## SCO1296, DUF885 domain-containing protein, Streptomyces coelicolor

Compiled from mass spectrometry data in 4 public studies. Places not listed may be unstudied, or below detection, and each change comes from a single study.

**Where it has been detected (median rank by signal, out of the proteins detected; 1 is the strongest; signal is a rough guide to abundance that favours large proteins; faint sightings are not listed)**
- cultured cells: rank 270 of 1900 (4 studies, 190 to 440)

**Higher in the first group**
- strain 2H1I vs wild type, in Streptomyces coelicolor colonies grown on SFM agar: 2× (n=3)
- strain 9H1A vs wild type, in Streptomyces coelicolor colonies grown on SFM agar: 2.4× (n=3)